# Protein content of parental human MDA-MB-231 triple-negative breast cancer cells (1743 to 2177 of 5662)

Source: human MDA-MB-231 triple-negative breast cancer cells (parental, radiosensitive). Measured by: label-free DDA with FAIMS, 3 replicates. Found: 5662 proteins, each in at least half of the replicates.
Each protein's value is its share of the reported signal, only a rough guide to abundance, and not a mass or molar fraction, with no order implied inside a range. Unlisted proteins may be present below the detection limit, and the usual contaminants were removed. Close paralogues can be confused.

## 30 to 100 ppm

| symbol | protein id |
| --- | --- |
| AAAS | Q9NRG9 |
| AAMP | Q13685 |
| AAR2 | Q9Y312 |
| ABHD10 | Q9NUJ1 |
| ABI1 | Q8IZP0 |
| ACAA1 | P09110 |
| ACAD9 | Q9H845 |
| ACIN1 | Q9UKV3 |
| ACSL1 | P33121 |
| ACSL5 | Q9ULC5 |
| ACTR8 | Q9H981 |
| ACY1 | Q03154 |
| ADGRE5 | P48960 |
| ADISSP | Q9GZN8 |
| ADNP | Q9H2P0 |
| ADO | Q96SZ5 |
| AFDN | P55196 |
| AFG2A | Q8NB90 |
| AGFG1 | P52594 |
| AGK | Q53H12 |
| AIFM2 | Q9BRQ8 |
| AK4 | P27144 |
| AKAP8 | O43823 |
| AKAP8L | Q9ULX6 |
| ANAPC7 | Q9UJX3 |
| ANP32E | Q9BTT0 |
| ANXA8L1 | Q5VT79 |
| APLP2 | Q06481 |
| AQR | O60306 |
| ARG2 | P78540 |
| ARHGAP17 | Q68EM7 |
| ARID1A | O14497 |
| ARL2 | P36404 |
| ARL6IP4 | Q66PJ3 |
| ASPH | Q12797 |
| ATL2 | Q8NHH9 |
| ATP5MJ | P56378 |
| ATP6V1G1 | O75348 |
| BAZ1A | Q9NRL2 |
| BCAT2 | O15382 |
| BIN1 | O00499 |
| BLVRA | P53004 |
| BNIP1 | Q12981 |
| BOD1L1 | Q8NFC6 |
| BRD2 | P25440 |
| BTAF1 | O14981 |
| BUB1B | O60566 |
| C9orf78 | Q9NZ63 |
| CAPNS1 | P04632 |
| CAPZA2 | P47755 |
| CASP3 | P42574 |
| CASP8 | Q14790 |
| CCDC12 | Q8WUD4 |
| CCDC43 | Q96MW1 |
| CCDC50 | Q8IVM0 |
| CCDC51 | Q96ER9 |
| CCNB1 | P14635 |
| CD2BP2 | O95400 |
| CD47 | Q08722 |
| CD55 | P08174 |
| CD9 | P21926 |
| CDC42BPB | Q9Y5S2 |
| CDCP1 | Q9H5V8 |
| CEP55 | Q53EZ4 |
| CFAP20 | Q9Y6A4 |
| CGGBP1 | Q9UFW8 |
| CHEK1 | O14757 |
| CHMP4A | Q9BY43 |
| CHMP5 | Q9NZZ3 |
| CIAO1 | O76071 |
| CLASP2 | O75122 |
| CLGN | O14967 |
| CLPP | Q16740 |
| CLTA | P09496 |
| CLTB | P09497 |
| CMSS1 | Q9BQ75 |
| CNOT3 | O75175 |
| COPG2 | Q9UBF2 |
| COPS7A | Q9UBW8 |
| CORO7 | P57737 |
| CPSF3 | Q9UKF6 |
| CRKL | P46109 |
| CRNKL1 | Q9BZJ0 |
| CRYZ | Q08257 |
| CSRP2 | Q16527 |
| CSTF2T | Q9H0L4 |
| CTR9 | Q6PD62 |
| CUL4A | Q13619 |
| CWC15 | Q9P013 |
| CYB5R1 | Q9UHQ9 |
| DARS2 | Q6PI48 |
| DCTN3 | O75935 |
| DDX27 | Q96GQ7 |
| DDX55 | Q8NHQ9 |
| DECR1 | Q16698 |
| DHX16 | O60231 |
| DHX29 | Q7Z478 |
| DIAPH3 | Q9NSV4 |
| DIMT1 | Q9UNQ2 |
| DIS3L2 | Q8IYB7 |
| DKK1 | O94907 |
| DLG1 | Q12959 |
| DNAJB12 | Q9NXW2 |
| DPM1 | O60762 |
| DPP9 | Q86TI2 |
| DRG2 | P55039 |
| DYSF | O75923 |
| ECE1 | P42892 |
| ECHDC1 | Q9NTX5 |
| EED | O75530 |
| EEF1A2 | Q05639 |
| EHD2 | Q9NZN4 |
| EIF4G3 | O43432 |
| EMC2 | Q15006 |
| EMC7 | Q9NPA0 |
| EMP3 | P54852 |
| ENO2 | P09104 |
| EPHX1 | P07099 |
| EPN1 | Q9Y6I3 |
| EPS15L1 | Q9UBC2 |
| ERAP1 | Q9NZ08 |
| ERCC6L | Q2NKX8 |
| ERGIC3 | Q9Y282 |
| ERLIN1 | O75477 |
| ERLIN2 | O94905 |
| ESYT2 | A0FGR8 |
| EXOSC1 | Q9Y3B2 |
| EXOSC2 | Q13868 |
| EXOSC4 | Q9NPD3 |
| FAF1 | Q9UNN5 |
| FAH | P16930 |
| FAM98A | Q8NCA5 |
| FDFT1 | P37268 |
| FKBP8 | Q14318 |
| FN3KRP | Q9HA64 |
| FOSL1 | P15407 |
| GABARAPL2 | P60520 |
| GALK1 | P51570 |
| GALNT7 | Q86SF2 |
| GDI1 | P31150 |
| GLG1 | Q92896 |
| GMPPB | Q9Y5P6 |
| GNB1 | P62873 |
| GNE | Q9Y223 |
| GNPNAT1 | Q96EK6 |
| GOLPH3 | Q9H4A6 |
| GOSR2 | O14653 |
| GPD1L | Q8N335 |
| GPN1 | Q9HCN4 |
| GSDMD | P57764 |
| GSDME | O60443 |
| GSN | P06396 |
| GSTK1 | Q9Y2Q3 |
| GTF2B | Q00403 |
| GTF2E2 | P29084 |
| GTF3C4 | Q9UKN8 |
| GTF3C5 | Q9Y5Q8 |
| H1-10 | Q92522 |
| HBS1L | Q9Y450 |
| HERC4 | Q5GLZ8 |
| HEXB | P07686 |
| HIP1R | O75146 |
| HLA-C | P10321 |
| HNRNPH2 | P55795 |
| HP1BP3 | Q5SSJ5 |
| HSD17B11 | Q8NBQ5 |
| IDI1 | Q13907 |
| IGFBP4 | P22692 |
| IMPDH1 | P20839 |
| IPO11 | Q9UI26 |
| IRF2BPL | Q9H1B7 |
| ITCH | Q96J02 |
| ITPA | Q9BY32 |
| ITPR3 | Q14573 |
| JUN | P05412 |
| KDM1A | O60341 |
| KDSR | Q06136 |
| KIF2A | O00139 |
| KPNA3 | O00505 |
| KYAT3 | Q6YP21 |
| LAMB3 | Q13751 |
| LARS2 | Q15031 |
| LEO1 | Q8WVC0 |
| LGALS3BP | Q08380 |
| LIMD1 | Q9UGP4 |
| LIMS1 | P48059 |
| LIN7C | Q9NUP9 |
| LLGL1 | Q15334 |
| LNPEP | Q9UIQ6 |
| LNPK | Q9C0E8 |
| LSM12 | Q3MHD2 |
| LSM14A | Q8ND56 |
| LSM14B | Q9BX40 |
| MAGED2 | Q9UNF1 |
| MAP1LC3B2 | A6NCE7 |
| MAP2K3 | P46734 |
| MAP7D1 | Q3KQU3 |
| MAPKAPK3 | Q16644 |
| MAPRE2 | Q15555 |
| MARK3 | P27448 |
| MAX | P61244 |
| MCAM | P43121 |
| ME1 | P48163 |
| ME2 | P23368 |
| MEMO1 | Q9Y316 |
| METTL3 | Q86U44 |
| MIF | P14174 |
| MLH1 | P40692 |
| MORF4L1 | Q9UBU8 |
| MPHOSPH6 | Q99547 |
| MPST | P25325 |
| MRPL11 | Q9Y3B7 |
| MRPL17 | Q9NRX2 |
| MRPL19 | P49406 |
| MRPL37 | Q9BZE1 |
| MRPL38 | Q96DV4 |
| MRPL39 | Q9NYK5 |
| MRPL43 | Q8N983 |
| MRPL45 | Q9BRJ2 |
| MRPL58 | Q14197 |
| MRPS16 | Q9Y3D3 |
| MRPS18B | Q9Y676 |
| MRPS2 | Q9Y399 |
| MRPS25 | P82663 |
| MRPS5 | P82675 |
| MRPS7 | Q9Y2R9 |
| MRPS9 | P82933 |
| MRRF | Q96E11 |
| MTCH1 | Q9NZJ7 |
| MTREX | P42285 |
| NDUFA9 | Q16795 |
| NDUFB10 | O96000 |
| NEDD8 | Q15843 |
| NEK7 | Q8TDX7 |
| NELFA | Q9H3P2 |
| NELFE | P18615 |
| NFKB1 | P19838 |
| NFS1 | Q9Y697 |
| NHP2 | Q9NX24 |
| NOL11 | Q9H8H0 |
| NPTN | Q9Y639 |
| NRAS | P01111 |
| NSDHL | Q15738 |
| NUDCD3 | Q8IVD9 |
| NUP133 | Q8WUM0 |
| NUP160 | Q12769 |
| NUP210 | Q8TEM1 |
| NUP37 | Q8NFH4 |
| NUP58 | Q9BVL2 |
| NUP85 | Q9BW27 |
| OARD1 | Q9Y530 |
| OGA | O60502 |
| OSGEP | Q9NPF4 |
| P4HA1 | P13674 |
| PABPN1 | Q86U42 |
| PACS1 | Q6VY07 |
| PACSIN3 | Q9UKS6 |
| PAIP1 | Q9H074 |
| PALS2 | Q9NZW5 |
| PAM16 | Q9Y3D7 |
| PATL1 | Q86TB9 |
| PCK2 | Q16822 |
| PCYT1A | P49585 |
| PELO | Q9BRX2 |
| PES1 | O00541 |
| PGRMC2 | O15173 |
| PIN1 | Q13526 |
| PITHD1 | Q9GZP4 |
| PITPNA | Q00169 |
| PKN1 | Q16512 |
| PLIN2 | Q99541 |
| PLK1 | P53350 |
| PLOD2 | O00469 |
| PLXNB2 | O15031 |
| PML | P29590 |
| PMVK | Q15126 |
| PNKP | Q96T60 |
| PNN | Q9H307 |
| PNO1 | Q9NRX1 |
| POLA1 | P09884 |
| POLD2 | P49005 |
| POLD3 | Q15054 |
| POLDIP3 | Q9BY77 |
| POLR1B | Q9H9Y6 |
| POLR3C | Q9BUI4 |
| PPA2 | Q9H2U2 |
| PPIL4 | Q8WUA2 |
| PPM1A | P35813 |
| PPP1R10 | Q96QC0 |
| PPP1R14B | Q96C90 |
| PPP4C | P60510 |
| PPP4R1 | Q8TF05 |
| PPP4R2 | Q9NY27 |
| PPT1 | P50897 |
| PQBP1 | O60828 |
| PRIM2 | P49643 |
| PRKAA1 | Q13131 |
| PRMT3 | O60678 |
| PRMT7 | Q9NVM4 |
| PROSER2 | Q86WR7 |
| PRPS2 | P11908 |
| PSME3IP1 | Q9GZU8 |
| PSMF1 | Q92530 |
| PTCD3 | Q96EY7 |
| PTER | Q96BW5 |
| PTGR1 | Q14914 |
| PTK2 | Q05397 |
| PTK7 | Q13308 |
| PTRH2 | Q9Y3E5 |
| PURB | Q96QR8 |
| PUS7 | Q96PZ0 |
| QDPR | P09417 |
| QRICH1 | Q2TAL8 |
| QSOX2 | Q6ZRP7 |
| RAB2A | P61019 |
| RABGGTA | Q92696 |
| RAC2 | P15153 |
| RACGAP1 | Q9H0H5 |
| RAD21 | O60216 |
| RALY | Q9UKM9 |
| RANBP9 | Q96S59 |
| RAP1GDS1 | P52306 |
| RAPH1 | Q70E73 |
| RAVER1 | Q8IY67 |
| RBM26 | Q5T8P6 |
| RBM27 | Q9P2N5 |
| RBMS2 | Q15434 |
| RBX1 | P62877 |
| RCOR1 | Q9UKL0 |
| RHOG | P84095 |
| RIN1 | Q13671 |
| RIOK1 | Q9BRS2 |
| RIOX2 | Q8IUF8 |
| RNASEH2A | O75792 |
| RNASEH2B | Q5TBB1 |
| RNF214 | Q8ND24 |
| RPL36AL | Q969Q0 |
| RPP30 | P78346 |
| RRP15 | Q9Y3B9 |
| SAMM50 | Q9Y512 |
| SAP30BP | Q9UHR5 |
| SCAF11 | Q99590 |
| SCAF4 | O95104 |
| SCAMP3 | O14828 |
| SCCPDH | Q8NBX0 |
| SCYL1 | Q96KG9 |
| SDAD1 | Q9NVU7 |
| SDC4 | P31431 |
| SDCBP | O00560 |
| SDE2 | Q6IQ49 |
| SEC16A | O15027 |
| SEC62 | Q99442 |
| SEH1L | Q96EE3 |
| SEPHS1 | P49903 |
| SERF2 | P84101 |
| SERPINB8 | P50452 |
| SETD3 | Q86TU7 |
| SF3B4 | Q15427 |
| SH3BGRL3 | Q9H299 |
| SH3GLB1 | Q9Y371 |
| SIN3A | Q96ST3 |
| SLC16A3 | O15427 |
| SLC25A22 | Q9H936 |
| SMARCD2 | Q92925 |
| SMG9 | Q9H0W8 |
| SMNDC1 | O75940 |
| SNRPF | P62306 |
| SPART | Q8N0X7 |
| SPCS1 | Q9Y6A9 |
| SPDL1 | Q96EA4 |
| SPTLC1 | O15269 |
| SRC | P12931 |
| SREK1 | Q8WXA9 |
| SRP19 | P09132 |
| SRRM1 | Q8IYB3 |
| SRSF11 | Q05519 |
| SSR4 | P51571 |
| STAB2 | Q8WWQ8 |
| STK4 | Q13043 |
| STUB1 | Q9UNE7 |
| STXBP1 | P61764 |
| SUGP1 | Q8IWZ8 |
| SUMF2 | Q8NBJ7 |
| SURF4 | O15260 |
| SZRD1 | Q7Z422 |
| TACC2 | O95359 |
| TACC3 | Q9Y6A5 |
| TACO1 | Q9BSH4 |
| TAOK1 | Q7L7X3 |
| TBL1XR1 | Q9BZK7 |
| TCEAL4 | Q96EI5 |
| TELO2 | Q9Y4R8 |
| TFB2M | Q9H5Q4 |
| TFIP11 | Q9UBB9 |
| TMA16 | Q96EY4 |
| TMED4 | Q7Z7H5 |
| TMEM126A | Q9H061 |
| TMEM165 | Q9HC07 |
| TMEM263 | Q8WUH6 |
| TMF1 | P82094 |
| TNPO3 | Q9Y5L0 |
| TOMM22 | Q9NS69 |
| TOP2A | P11388 |
| TOP3A | Q13472 |
| TOR1AIP2 | Q8NFQ8 |
| TP53BP1 | Q12888 |
| TRIM33 | Q9UPN9 |
| TRIP13 | Q15645 |
| TRIP6 | Q15654 |
| TRUB1 | Q8WWH5 |
| TSNAX | Q99598 |
| TSPO | P30536 |
| TTC27 | Q6P3X3 |
| TTC4 | O95801 |
| TUBGCP2 | Q9BSJ2 |
| TWF1 | Q12792 |
| UBASH3B | Q8TF42 |
| UBE2Z | Q9H832 |
| UBE4A | Q14139 |
| UBR5 | O95071 |
| UFL1 | O94874 |
| UQCRQ | O14949 |
| USP19 | O94966 |
| UTP4 | Q969X6 |
| VPS4A | Q9UN37 |
| WASF2 | Q9Y6W5 |
| WDR26 | Q9H7D7 |
| WDR43 | Q15061 |
| WDR5 | P61964 |
| WFS1 | O76024 |
| XRCC1 | P18887 |
| ZC3H18 | Q86VM9 |
| ZFR | Q96KR1 |
| ZNF326 | Q5BKZ1 |
| ZNF787 | Q6DD87 |